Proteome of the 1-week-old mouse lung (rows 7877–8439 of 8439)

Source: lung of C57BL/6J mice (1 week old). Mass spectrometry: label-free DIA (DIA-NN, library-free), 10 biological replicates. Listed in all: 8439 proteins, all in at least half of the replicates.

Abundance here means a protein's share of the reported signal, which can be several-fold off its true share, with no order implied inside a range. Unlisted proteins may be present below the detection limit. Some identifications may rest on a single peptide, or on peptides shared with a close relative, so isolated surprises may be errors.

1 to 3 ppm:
  2310061I04Rik – RIKEN cDNA 2310061I04 gene
  2700097O09Rik – RIKEN cDNA 2700097O09 gene
  9930111J21Rik1 – RIKEN cDNA 9930111J21 gene 1
  Abca8b – ABC-type organic anion transporter ABCA8B
  Acap3 – Arf-GAP with coiled-coil, ANK repeat and PH domain-containing protein
  Ackr3 – Atypical chemokine receptor 3
  Adcy3 – Adenylate cyclase type 3
  Agap2 – Arf-GAP with GTPase, ANK repeat and PH domain-containing protein 2
  Agmo – Alkylglycerol monooxygenase
  Ago3 – Protein argonaute-3
  Agtpbp1 – Cytosolic carboxypeptidase 1
  AI182371 – Expressed sequence AI182371
  Ajuba – LIM domain-containing protein ajuba
  Alkbh8 – tRNA (carboxymethyluridine(34)-5-O)-methyltransferase ALKBH8
  Anks3 – Ankyrin repeat and SAM domain-containing protein 3
  Ap5b1 – AP-5 complex subunit beta-1
  Ap5m1 – AP-5 complex subunit mu-1
  Aplnr – Apelin receptor
  Apod – Apolipoprotein D
  Appbp2 – Amyloid protein-binding protein 2
  Arf1 – ADP-ribosylation factor 1
  Arl6ip4 – ADP-ribosylation factor-like protein 6-interacting protein 4
  Armc5 – Armadillo repeat-containing protein 5
  Armcx6 – Protein ARMCX6
  Astn2 – Astrotactin-2
  Asxl2 – Putative Polycomb group protein ASXL2
  Atp8b1 – Phospholipid-transporting ATPase IC
  Atrnl1 – Attractin-like protein 1
  AW551984 – Expressed sequence AW551984
  B630019K06Rik – RIKEN cDNA B630019K06 gene
  Bap1 – Ubiquitin carboxyl-terminal hydrolase BAP1
  Bcar3 – Breast cancer anti-estrogen resistance protein 3 homolog
  Bcl2l14 – Apoptosis facilitator Bcl-2-like protein 14
  Bend3 – BEN domain-containing protein 3
  Brf1 – Transcription factor IIIB 90 kDa subunit
  Brms1 – Breast cancer metastasis-suppressor 1 homolog
  Btbd1 – BTB/POZ domain-containing protein 1
  Bub1b – Mitotic checkpoint serine/threonine-protein kinase BUB1 beta
  C1qtnf5 – Complement C1q tumor necrosis factor-related protein 5
  C8a – Complement component C8 alpha chain
  Camk2n1 – Calcium/calmodulin-dependent protein kinase II inhibitor 1
  Camkmt – Calmodulin-lysine N-methyltransferase
  Camlg – Guided entry of tail-anchored proteins factor CAMLG
  Card9 – Caspase recruitment domain-containing protein 9
  Ccdc85a – Coiled-coil domain-containing protein 85A
  Ccdc85c – Coiled-coil domain-containing protein 85C
  Ccdc88c – Protein Daple
  Ccl6 – C-C motif chemokine 6
  Ccm2l – Cerebral cavernous malformations 2 protein-like
  Cd302 – CD302 antigen
  Cd5l – CD5 antigen-like
  Cdan1 – Codanin-1
  Cdc42ep3 – Cdc42 effector protein 3
  Cdca2 – Cell division cycle-associated protein 2
  Cdca5 – Sororin
  Cdca7 – Cell division cycle-associated protein 7
  Cdk18 – Cyclin-dependent kinase 18
  Cdk5rap2 – CDK5 regulatory subunit-associated protein 2
  Cdkn2b – Cyclin-dependent kinase 4 inhibitor B
  Cdyl2 – Chromodomain Y-like protein 2
  Cebpz – CCAAT/enhancer-binding protein zeta
  Cenpi – Centromere protein I
  Cenpx – Centromere protein X
  Cep120 – Centrosomal protein of 120 kDa
  Ces1b – Carboxylic ester hydrolase
  Cgrrf1 – Cell growth regulator with RING finger domain protein 1
  Chek1 – Serine/threonine-protein kinase Chk1
  Chpf2 – Hexosyltransferase
  Cimap1b – Ciliary microtubule associated protein 1B
  Clasrp – CLK4-associating serine/arginine rich protein
  Clca3a1 – Calcium-activated chloride channel regulator 3A-1
  Clcn3 – H(+)/Cl(-) exchange transporter 3
  Clcn6 – H(+)/Cl(-) exchange transporter 6
  Cldn10 – Claudin-10
  Cldn13 – Claudin-13
  Clec16a – Protein CLEC16A
  Cln3 – Battenin
  Cluap1 – Clusterin-associated protein 1
  Cnep1r1 – Nuclear envelope phosphatase-regulatory subunit 1
  Cnksr3 – Connector enhancer of kinase suppressor of ras 3
  Cntrob – Centrobin
  Colgalt2 – Procollagen galactosyltransferase 2
  Crim1 – Cysteine-rich motor neuron 1 protein
  Cttnbp2 – Cortactin-binding protein 2
  Cyp2b23 – Cytochrome P450
  Cyp4f3 – Cytochrome P450 4F3
  Cyp4f40 – Cytochrome P450, family 4, subfamily f, polypeptide 40
  Dagla – Diacylglycerol lipase-alpha
  Dalrd3 – DALR anticodon-binding domain-containing protein 3
  Dcp1b – mRNA-decapping enzyme 1B
  Dcp2 – m7GpppN-mRNA hydrolase
  Ddr1 – Epithelial discoidin domain-containing receptor 1
  Ddx10 – Probable ATP-dependent RNA helicase DDX10
  Ddx59 – Probable ATP-dependent RNA helicase DDX59
  Dennd11 – DENN domain-containing protein 11
  Dhx40 – Probable ATP-dependent RNA helicase DHX40
  Dnah5 – Dynein axonemal heavy chain 5
  Dop1a – Protein DOP1A
  Dph7 – Diphthine methyltransferase
  Dsn1 – Kinetochore-associated protein DSN1 homolog
  Dstyk – Dual serine/threonine and tyrosine protein kinase
  Dusp12 – Dual specificity protein phosphatase 12
  Dusp6 – Dual specificity protein phosphatase 6
  Eapp – E2F-associated phosphoprotein
  Edem2 – ER degradation-enhancing alpha-mannosidase-like protein 2
  Edrf1 – Erythroid differentiation-related factor 1
  Eif1b – Eukaryotic translation initiation factor 1b
  Emcn – Endomucin
  Emsy – BRCA2-interacting transcriptional repressor EMSY
  Eral1 – GTPase Era, mitochondrial
  Ercc1 – DNA excision repair protein ERCC-1
  Esrra – Steroid hormone receptor ERR1
  Etnk1 – Ethanolamine kinase 1
  Etv3 – ETS translocation variant 3
  Evi2b – Protein EVI2B
  Exd2 – Exonuclease 3'-5' domain-containing protein 2
  Extl3 – Exostosin-like 3
  Ezh1 – Histone-lysine N-methyltransferase EZH1
  F11 – Coagulation factor XI
  F5 – Coagulation factor V
  Faap100 – Fanconi anemia core complex-associated protein 100
  Fam118a – Protein FAM118A
  Fam118b – Protein FAM118B
  Fam174a – Membrane protein FAM174A
  Fanci – Fanconi anemia group I protein homolog
  Fbxo9 – F-box only protein 9
  Fcho1 – F-BAR domain only protein 1
  Fdx2 – Ferredoxin-2, mitochondrial
  Fem1b – Protein fem-1 homolog B
  Fig4 – Polyphosphoinositide phosphatase
  Fitm2 – Acyl-coenzyme A diphosphatase FITM2
  Flt1 – Vascular endothelial growth factor receptor 1
  Flywch2 – FLYWCH family member 2
  Fundc1 – FUN14 domain-containing protein 1
  Gatb – Glutamyl-tRNA(Gln) amidotransferase subunit B, mitochondrial
  Glce – D-glucuronyl C5-epimerase
  Gm10130 – Predicted gene 10130
  Gm11639 – Predicted gene 11639
  Gnb5 – Guanine nucleotide-binding protein subunit beta-5
  Gpbp1 – Vasculin
  Gpr155 – Lysosomal cholesterol signaling protein
  Gprasp1 – G-protein coupled receptor-associated sorting protein 1
  Gprc5c – G-protein coupled receptor family C group 5 member C
  Gpsm2 – G-protein-signaling modulator 2
  Gramd1a – Protein Aster-A
  Grk3 – G protein-coupled receptor kinase 3
  Gse1 – Genetic suppressor element 1
  Gstcd – Glutathione S-transferase C-terminal domain-containing protein
  Gstm6 – Glutathione S-transferase Mu 6
  Gtdc1 – tRNA-queuosine alpha-mannosyltransferase
  Gtpbp3 – 5-taurinomethyluridine-[tRNA] synthase subunit GTPB3, mitochondrial
  Hapln4 – Hyaluronan and proteoglycan link protein 4
  Haus7 – HAUS augmin-like complex subunit 7
  Hecw2 – E3 ubiquitin-protein ligase HECW2
  Hlcs – Biotin--protein ligase
  Hmces – Abasic site processing protein HMCES
  Hmgcr – 3-hydroxy-3-methylglutaryl-coenzyme A reductase
  Hsf1 – Heat shock factor protein 1
  Hspbap1 – HSPB1-associated protein 1
  Hvcn1 – Voltage-gated hydrogen channel 1
  Ica1l – Islet cell autoantigen 1-like protein
  Id1 – DNA-binding protein inhibitor ID-1
  Ifi203 – Interferon-activable protein 203
  Igfbp1 – Insulin-like growth factor-binding protein 1
  Ighv1-50 – Immunoglobulin heavy variable 1-50
  Ighv5-12 – Immunoglobulin heavy variable 5-12
  Igkv6-32 – Immunoglobulin kappa variable 6-32
  Igkv8-19 – Immunoglobulin kappa variable 8-19
  Igkv8-24 – Immunoglobulin kappa chain variable 8-24
  Igsf10 – Immunoglobulin superfamily member 10
  Immp1l – Mitochondrial inner membrane protease subunit 1
  Impact – Protein IMPACT
  Ing1 – Inhibitor of growth protein 1
  Inip – SOSS complex subunit C
  Inpp5e – Phosphatidylinositol polyphosphate 5-phosphatase type IV
  Ip6k1 – Inositol hexakisphosphate kinase 1
  Iqcb1 – IQ calmodulin-binding motif-containing protein 1
  Iqcj-Schip1/Schip1 – IQCJ-SCHIP1 readthrough transcript protein
  Iqgap3 – IQ motif-containing GTPase-activating protein 3
  Irag1 – Inositol 1,4,5-triphosphate receptor associated 1
  Irf4 – Interferon regulatory factor 4
  Irs2 – Insulin receptor substrate 2
  Itfg2 – KICSTOR complex protein ITFG2
  Itpk1 – Inositol-tetrakisphosphate 1-kinase
  Kansl1 – KAT8 regulatory NSL complex subunit 1
  Kansl2 – KAT8 regulatory NSL complex subunit 2
  Kansl3 – KAT8 regulatory NSL complex subunit 3
  Kat5 – Histone acetyltransferase KAT5
  Kat6a – Histone acetyltransferase KAT6A
  Kctd1 – BTB/POZ domain-containing protein KCTD1
  Klhdc10 – Kelch domain-containing protein 10
  Klhdc7a – Kelch domain-containing protein 7A
  Kxd1 – KxDL motif-containing protein 1
  Leprotl1 – Leptin receptor overlapping transcript-like 1
  Lin37 – Protein lin-37 homolog
  Lrp5 – Low-density lipoprotein receptor-related protein 5
  Lrrc8e – Volume-regulated anion channel subunit LRRC8E
  Ltbr – Tumor necrosis factor receptor superfamily member 3
  Lyst – Lysosomal-trafficking regulator
  M1ap – Meiosis 1 arrest protein
  Maff – Transcription factor MafF
  Magee1 – Melanoma-associated antigen E1
  Mamdc2 – MAM domain-containing protein 2
  Mapda – N6-Methyl-AMP deaminase
  Mapk11 – Mitogen-activated protein kinase 11
  Mblac1 – Metallo-beta-lactamase domain-containing protein 1
  Mdga1 – MAM domain-containing glycosylphosphatidylinositol anchor protein 1
  Me3 – NADP-dependent malic enzyme, mitochondrial
  Med19 – Mediator of RNA polymerase II transcription subunit 19
  Mex3d – RNA-binding protein MEX3D
  Mfsd3 – Major facilitator superfamily domain-containing protein 3
  Micu3 – Calcium uptake protein 3, mitochondrial
  Mier3 – Mesoderm induction early response protein 3
  Mllt3 – Protein AF-9
  Mlx – Max-like protein X
  Mpv17l2 – Mpv17-like protein 2
  Mrpl27 – Large ribosomal subunit protein bL27m
  Mrpl42 – Large ribosomal subunit protein mL42
  Msl2 – E3 ubiquitin-protein ligase MSL2
  Mtatp6 – ATP synthase F(0) complex subunit a
  Mthfd2l – Bifunctional methylenetetrahydrofolate dehydrogenase/cyclohydrolase 2, mitochondrial
  Nacad – NAC-alpha domain-containing protein 1
  Nat9 – Alpha/beta-tubulin-N-acetyltransferase 9
  Nfatc1 – Nuclear factor of activated T-cells, cytoplasmic 1
  Nfe2l1 – Endoplasmic reticulum membrane sensor NFE2L1
  Nfx1 – Transcriptional repressor NF-X1
  Ngdn – Neuroguidin
  Nin – Ninein
  Nol8 – Nucleolar protein 8
  Nos1ap – Carboxyl-terminal PDZ ligand of neuronal nitric oxide synthase protein
  Nrxn1 – Neurexin-1
  Nsrp1 – Nuclear speckle splicing regulatory protein 1
  Nsun5 – 28S rRNA (cytosine-C(5))-methyltransferase
  Ntm – Neurotrimin
  Nudt8 – Mitochondrial coenzyme A diphosphatase NUDT8
  Nup42 – Nucleoporin NUP42
  Nynrin – Protein NYNRIN
  Oas3 – 2'-5'-oligoadenylate synthase 3
  Orc1 – Origin recognition complex subunit 1
  Osbpl7 – Oxysterol-binding protein
  Oscp1 – Protein OSCP1
  Paat – ATPase PAAT
  Pabpc6 – Polyadenylate-binding protein
  Pacrg – Parkin coregulated gene protein homolog
  Pank3 – Pantothenate kinase 3
  Panx1 – Pannexin-1
  Pask – PAS domain-containing serine/threonine-protein kinase
  Paxx – Protein PAXX
  Pcgf2 – Polycomb group RING finger protein 2
  Pde4c – 3',5'-cyclic-AMP phosphodiesterase 4C
  Pde8a – High affinity cAMP-specific and IBMX-insensitive 3',5'-cyclic phosphodiesterase 8A
  Pdf – Peptide deformylase, mitochondrial
  Pear1 – Platelet endothelial aggregation receptor 1
  Pfkfb3 – 6-phosphofructo-2-kinase/fructose-2, 6-biphosphatase 3 splice variant 2
  Phf8 – Histone lysine demethylase PHF8
  Phka2 – Phosphorylase b kinase regulatory subunit alpha, liver isoform
  Phkg2 – Phosphorylase b kinase gamma catalytic chain, liver/testis isoform
  Phospho1 – Phosphoethanolamine/phosphocholine phosphatase
  Pi16 – Peptidase inhibitor 16
  Pid1 – PTB-containing, cubilin and LRP1-interacting protein
  Pigq – Phosphatidylinositol N-acetylglucosaminyltransferase subunit Q
  Pitpnm3 – Membrane-associated phosphatidylinositol transfer protein 3
  Pkdcc – Extracellular tyrosine-protein kinase PKDCC
  Plat – Tissue-type plasminogen activator
  Plekhh3 – Pleckstrin homology domain-containing family H member 3
  Plekhm1 – Pleckstrin homology domain-containing family M member 1
  Plekhm2 – Pleckstrin homology domain-containing family M member 2
  Pllp – Plasmolipin
  Pmm1 – Phosphomannomutase 1
  Pole – DNA polymerase epsilon catalytic subunit A
  Polr1a – DNA-directed RNA polymerase I subunit RPA1
  Pomgnt1 – Protein O-linked-mannose beta-1,2-N-acetylglucosaminyltransferase 1
  Pop5 – Ribonuclease P/MRP protein subunit POP5
  Pot1 – Protection of telomeres protein 1
  Ppm1d – Protein phosphatase 1D
  Ppm1e – Protein phosphatase 1E
  Ppp1r16b – Protein phosphatase 1 regulatory inhibitor subunit 16B
  Prkd1 – Serine/threonine-protein kinase D1
  Prmt7 – Protein arginine N-methyltransferase 7
  Prr14l – Proline-rich 14-like
  Prss8 – Prostasin
  Ptcd2 – Pentatricopeptide repeat-containing protein 2, mitochondrial
  Ptpn3 – Tyrosine-protein phosphatase non-receptor type 3
  Ptpn7 – Tyrosine-protein phosphatase non-receptor type 7
  Pus7l – Pseudouridylate synthase PUS7L
  Q3U6N9 – UPF0488 protein C8orf33 homolog
  Q5XFZ0 – UPF0711 protein C18orf21 homolog
  Q8VCE4 – Uncharacterized protein C9orf40 homolog
  Q922M7 – Ashwin
  Q9CRW3 – UPF0538 protein C2orf76 homolog
  R3hdm1 – R3H domain-containing 1
  Rab11fip2 – Rab11 family-interacting protein 2
  Rab44 – Ras-related protein Rab-44
  Rad17 – Cell cycle checkpoint protein RAD17
  Rbm19 – Probable RNA-binding protein 19
  Rbpms2 – RNA-binding protein with multiple splicing 2
  Rc3h1 – Roquin-1
  Rffl – E3 ubiquitin-protein ligase rififylin
  Rfx5 – DNA-binding protein Rfx5
  Rhbdd2 – Rhomboid domain-containing protein 2
  Rhoq – Rho-related GTP-binding protein RhoQ
  Rlig1 – RNA ligase 1
  Rlim – E3 ubiquitin-protein ligase RLIM
  Rnf34 – E3 ubiquitin-protein ligase RNF34
  Rogdi – Protein rogdi homolog
  Ropn1l – Ropporin-1-like protein
  Rsph1 – Radial spoke head 1 homolog
  Sdc2 – Syndecan-2
  Sdk2 – Protein sidekick-2
  Secisbp2 – Selenocysteine insertion sequence-binding protein 2
  Secisbp2l – Selenocysteine insertion sequence-binding protein 2-like
  Selenow – Selenoprotein W
  Sema3f – Semaphorin-3F
  Serpina10 – Protein Z-dependent protease inhibitor
  Serpinb12 – Serpin B12
  Sesn3 – Sestrin-3
  Setd1b – Histone-lysine N-methyltransferase SETD1B
  Setx – Probable helicase senataxin
  Sgtb – Small glutamine-rich tetratricopeptide repeat-containing protein beta
  Sharpin – Sharpin
  Sik2 – Serine/threonine-protein kinase SIK2
  Sirt6 – NAD-dependent protein deacylase sirtuin-6
  Slc15a4 – Solute carrier family 15 member 4
  Slc2a9 – Solute carrier family 2, facilitated glucose transporter member 9
  Slc35a2 – UDP-galactose translocator
  Slc35c1 – GDP-fucose transporter 1
  Slc35d1 – Nucleotide sugar transporter SLC35D1
  Slc36a2 – Proton-coupled amino acid transporter 2
  Slc38a2 – Sodium-coupled neutral amino acid symporter 2
  Slc50a1 – Sugar transporter SWEET1
  Slc5a3 – Sodium/myo-inositol cotransporter
  Slc66a2 – Solute carrier family 66 member 2
  Slc6a9 – Sodium- and chloride-dependent glycine transporter 1
  Slfn14 – Protein SLFN14
  Slitrk6 – SLIT and NTRK-like protein 6
  Smagp – Small cell adhesion glycoprotein
  Smarca1 – SWI/SNF-related matrix-associated actin-dependent regulator of chromatin subfamily A member 1
  Smc6 – Structural maintenance of chromosomes protein 6
  Smim1 – Small integral membrane protein 1
  Smim14 – Small integral membrane protein 14
  Sowahb – Ankyrin repeat domain-containing protein SOWAHB
  Spata2 – Spermatogenesis-associated protein 2
  Spg11 – Spatacsin
  Spi1 – Transcription factor PU.1
  Spindoc – Spindlin interactor and repressor of chromatin-binding protein
  Spns2 – Sphingosine-1-phosphate transporter SPNS2
  Sppl2b – Signal peptide peptidase-like 2B
  Srcin1 – SRC kinase signaling inhibitor 1
  Srf – Serum response factor
  Srfbp1 – Serum response factor-binding protein 1
  Srrm4 – Serine/arginine repetitive matrix protein 4
  St6gal1 – Beta-galactoside alpha-2,6-sialyltransferase 1
  Stard3 – StAR-related lipid transfer protein 3
  Ston2 – Stonin-2
  Strada – STE20-related kinase adapter protein alpha
  Sufu – Suppressor of fused homolog
  Supt20h – Transcription factor SPT20 homolog
  Supt3 – SPT3, SAGA and STAGA complex component
  Suv39h1 – Histone-lysine N-methyltransferase SUV39H1
  Tacc3 – Transforming acidic coiled-coil-containing protein 3
  Tada2b – Transcriptional adapter
  Taf13 – Transcription initiation factor TFIID subunit 13
  Tbr1 – T-box brain protein 1
  Tent2 – Poly(A) RNA polymerase GLD2
  Tep1 – Telomerase protein component 1
  Terf1 – Telomeric repeat-binding factor 1
  Tfdp1 – Transcription factor Dp-1
  Tfpt – TCF3 fusion partner homolog
  Timm17a – Mitochondrial import inner membrane translocase subunit Tim17-A
  Timmdc1 – Complex I assembly factor TIMMDC1, mitochondrial
  Tlcd4 – TLC domain-containing protein 4
  Tlk2 – Serine/threonine-protein kinase tousled-like 2
  Tm2d1 – TM2 domain-containing protein 1
  Tmem102 – Transmembrane protein 102
  Tmem131 – Transmembrane protein 131
  Tmem132a – Transmembrane protein 132A
  Tmem198b – Transmembrane protein 198b
  Tmem204 – Transmembrane protein 204
  Tmem38b – Trimeric intracellular cation channel type B
  Topbp1 – DNA topoisomerase 2-binding protein 1
  Tpgs1 – Tubulin polyglutamylase complex subunit 1
  Traf1 – TNF receptor-associated factor 1
  Traf3 – TNF receptor-associated factor 3
  Trappc6a – Trafficking protein particle complex subunit 6A
  Trim26 – Tripartite motif-containing protein 26
  Trmt10a – tRNA methyltransferase 10 homolog A
  Trmt44 – Probable tRNA (uracil-O(2)-)-methyltransferase
  Trpc4ap – Short transient receptor potential channel 4-associated protein
  Tshz1 – Teashirt homolog 1
  Ttc17 – Tetratricopeptide repeat protein 17
  Ttc21a – Tetratricopeptide repeat protein 21A
  Ttc3 – E3 ubiquitin-protein ligase TTC3
  Ttc7a – Tetratricopeptide repeat protein 7A
  Ttf2 – Transcription termination factor 2
  Tti2 – TELO2-interacting protein 2
  Tubgcp4 – Gamma-tubulin complex component 4
  Tysnd1 – Peroxisomal leader peptide-processing protease
  Ube2e2 – Ubiquitin-conjugating enzyme E2 E2
  Uhrf1bp1 – UHRF1 (ICBP90)-binding protein 1
  Urb1 – Nucleolar pre-ribosomal-associated protein 1
  Urgcp – Up-regulator of cell proliferation
  Usb1 – U6 snRNA phosphodiesterase 1
  Usp11 – Ubiquitin carboxyl-terminal hydrolase 11
  Usp30 – Ubiquitin carboxyl-terminal hydrolase 30
  Usp33 – Ubiquitin carboxyl-terminal hydrolase 33
  Utp11 – Probable U3 small nucleolar RNA-associated protein 11
  Vezt – Vezatin
  Vma12 – Vacuolar ATPase assembly protein VMA12
  Vps54 – Vacuolar protein sorting-associated protein 54
  Wdcp – WD repeat and coiled-coil-containing protein
  Wdr19 – WD repeat-containing protein 19
  Wdtc1 – WD and tetratricopeptide repeats protein 1
  Wnt11 – Protein Wnt-11
  Zbed3 – Zinc finger BED domain-containing protein 3
  Zbtb33 – Transcriptional regulator Kaiso
  Zbtb44 – Zinc finger and BTB domain-containing protein 44
  Zfc3h1 – Zinc finger, C3H1-type-containing
  Zfp62 – Zinc finger protein 62
  Zhx1 – Zinc fingers and homeoboxes protein 1
  Zkscan16 – Zinc finger with KRAB and SCAN domains 16
  Zkscan3 – Zinc finger protein with KRAB and SCAN domains 3
  Znf280d – Zinc finger protein 280D
  Znf385a – Zinc finger protein 385A
  Znf516 – Zinc finger protein 516
  Znf654 – Zinc finger protein 654
  Znf668 – Zinc finger protein 668
  Zrsr2 – U2 small nuclear ribonucleoprotein auxiliary factor 35 kDa subunit-related protein 2

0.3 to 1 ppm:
  5430403G16Rik – Predicted gene, 35315
  Abcc9 – ATP-binding cassette sub-family C member 9
  Ak7 – Adenylate kinase 7
  Alg14 – UDP-N-acetylglucosamine transferase subunit ALG14
  Angpt1 – Angiopoietin-1
  Ankrd11 – Ankyrin repeat domain-containing protein 11
  Ankrd52 – Serine/threonine-protein phosphatase 6 regulatory ankyrin repeat subunit C
  Arel1 – Apoptosis-resistant E3 ubiquitin protein ligase 1
  Arhgap8 – Rho GTPase-activating protein 8
  Arhgef3 – Rho guanine nucleotide exchange factor 3
  Asb3 – Ankyrin repeat and SOCS box protein 3
  Atp13a2 – Polyamine-transporting ATPase 13A2
  Borcs8 – BLOC-1-related complex subunit 8
  Bspry – B box and SPRY domain-containing protein
  C2 – Complement C2
  Card10 – Caspase recruitment domain-containing protein 10
  Castor2 – Cytosolic arginine sensor for mTORC1 subunit 2
  Ccdc174 – Coiled-coil domain-containing protein 174
  Ccdc68 – Coiled-coil domain-containing protein 68
  Ccne2 – G1/S-specific cyclin-E2
  Cers1 – Ceramide synthase 1
  Clock – Circadian locomoter output cycles protein kaput
  Cmip – C-Maf-inducing protein
  Cpt1c – Palmitoyl thioesterase CPT1C
  Crls1 – Cardiolipin synthase (CMP-forming)
  Ctf1 – Cardiotrophin-1
  Cyb5d2 – Neuferricin
  Cyp3a13 – Cytochrome P450 3A13
  Cyp4f13 – Cytochrome P450 CYP4F13
  Dgkb – Diacylglycerol kinase beta
  Dse – Dermatan-sulfate epimerase
  Dus2 – tRNA-dihydrouridine(20) synthase [NAD(P)+]-like
  Eif2ak4 – eIF-2-alpha kinase GCN2
  Entpd7 – Ectonucleoside triphosphate diphosphohydrolase 7
  Epc1 – Enhancer of polycomb homolog 1
  Fam104a – Family with sequence similarity 104, member A
  Fam117b – Protein FAM117B
  Fam222b – Protein FAM222B
  Foxk2 – Forkhead box protein K2
  Gcfc2 – Intron Large complex component GCFC2
  Gtpbp6 – Putative GTP-binding protein 6
  Hmgxb4 – HMG box domain-containing 4
  Hnf1b – Hepatocyte nuclear factor 1-beta
  Hoxb5 – Homeobox protein Hox-B5
  Hyal1 – Hyaluronidase-1
  Ifi207 – Interferon-activated gene 207
  Ifit2 – Interferon-induced protein with tetratricopeptide repeats 2
  Igkv8-27 – Immunoglobulin kappa chain variable 8-27
  Il4r – Interleukin-4 receptor subunit alpha
  Irak3 – Interleukin-1 receptor-associated kinase 3
  Kdf1 – Keratinocyte differentiation factor 1
  Klhl5 – Kelch-like 5
  Kmt5c – Histone-lysine N-methyltransferase KMT5C
  Lmo2 – Rhombotin-2
  Lrrc25 – Leucine-rich repeat-containing protein 25
  Lrrc26 – Leucine-rich repeat-containing protein 26
  Mast3 – Microtubule-associated serine/threonine-protein kinase 3
  Med6 – Mediator of RNA polymerase II transcription subunit 6
  Mettl15 – 12S rRNA N(4)-cytidine methyltransferase METTL15
  Mfsd6 – Major facilitator superfamily domain-containing protein 6
  Mtf2 – Metal-response element-binding transcription factor 2
  Mtg2 – Mitochondrial ribosome-associated GTPase 2
  Mtnd4l – NADH-ubiquinone oxidoreductase chain 4L
  Naaladl2 – N-acetylated alpha-linked acidic dipeptidase-like 2
  Nepro – Nucleolus and neural progenitor protein
  Nhej1 – Non-homologous end-joining factor 1
  Nhs – NHS actin-remodeling regulator
  Nrde2 – Nuclear exosome regulator NRDE2
  Nrk – Nik-related protein kinase
  Nuf2 – Kinetochore protein Nuf2
  Odad4 – Outer dynein arm-docking complex subunit 4
  Orc3 – Origin recognition complex subunit 3
  Pde4a – 3',5'-cyclic-AMP phosphodiesterase 4A
  Pde4b – Phosphodiesterase
  Pde8b – High affinity cAMP-specific and IBMX-insensitive 3',5'-cyclic phosphodiesterase 8B
  Pik3cg – Phosphatidylinositol 4,5-bisphosphate 3-kinase catalytic subunit gamma isoform
  Pirb – Paired immunoglobulin-like receptor B
  Ppp1r16a – Protein phosphatase 1 regulatory subunit 16A
  Prmt6 – Protein arginine N-methyltransferase 6
  Q8R092 – Protein C1orf43 homolog
  Q9D8L0 – Uncharacterized protein C11orf52 homolog
  Ralgps1 – Ras-specific guanine nucleotide-releasing factor RalGPS1
  Rnf168 – E3 ubiquitin-protein ligase RNF168
  Rnf4 – E3 ubiquitin-protein ligase RNF4
  Rttn – Rotatin
  Rundc1 – RUN domain-containing protein 1
  Scnn1b – Epithelial sodium channel subunit beta
  Sema6a – Semaphorin-6A
  Setd6 – N-lysine methyltransferase SETD6
  Sh3yl1 – SH3 domain-containing YSC84-like protein 1
  Sinhcaf – SIN3-HDAC complex-associated factor
  Sirt3 – NAD-dependent protein deacetylase sirtuin-3
  Slc26a11 – Sodium-independent sulfate anion transporter
  Slc36a1 – Proton-coupled amino acid transporter 1
  Spred3 – Sprouty-related, EVH1 domain-containing protein 3
  Suco – SUN domain-containing ossification factor
  Sugp2 – SURP and G-patch domain-containing protein 2
  Svip – Small VCP/p97-interacting protein
  Tbc1d12 – TBC1 domain family member 12
  Tbc1d19 – TBC1 domain family, member 19
  Tepsin – AP-4 complex accessory subunit Tepsin
  Tlr2 – Toll-like receptor 2
  Tm7sf3 – Transmembrane 7 superfamily member 3
  Tmc6 – Transmembrane channel-like protein 6
  Tmem234 – Transmembrane protein 234
  Tnrc6a – Trinucleotide repeat-containing gene 6A protein
  Tomm40l – Mitochondrial import receptor subunit TOM40B
  Tpd52l1 – Tumor protein D53
  Traf3ip3 – TRAF3-interacting JNK-activating modulator
  Trak2 – Trafficking protein, kinesin-binding 2
  Trdmt1 – tRNA (cytosine(38)-C(5))-methyltransferase
  Trim35 – E3 ubiquitin-protein ligase TRIM35
  Trit1 – tRNA dimethylallyltransferase
  Tti1 – TELO2-interacting protein 1 homolog
  Tubgcp5 – Gamma-tubulin complex component 5
  Unkl – Putative E3 ubiquitin-protein ligase UNKL
  Wdr62 – WD repeat-containing protein 62
  Zap70 – Tyrosine-protein kinase ZAP-70
  Zbtb14 – Zinc finger and BTB domain-containing protein 14
  Zfp644 – Zinc finger protein 644
  Znf131 – Zinc finger protein 131
  Znf276 – Zinc finger protein 276
  Znf574 – Zinc finger protein 574
  Znf703 – Zinc finger protein 703

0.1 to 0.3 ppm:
  1700010I14Rik – GI:13385330
  Camk1g – Calcium/calmodulin-dependent protein kinase type 1G
  Chrm2 – Muscarinic acetylcholine receptor M2
  Cimip2b – Ciliary microtubule inner protein 2B
  Igsf9 – Protein turtle homolog A
  Izumo1 – Izumo sperm-egg fusion protein 1
  Kdm4b – Lysine-specific demethylase 4B
  Notch4 – Neurogenic locus notch homolog protein 4
  P2ry14 – P2Y purinoceptor 14
  Pigbos1 – Pigb opposite strand 1
  Rnf135 – E3 ubiquitin-protein ligase RNF135

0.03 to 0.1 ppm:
  Ybx2 – Y-box-binding protein 2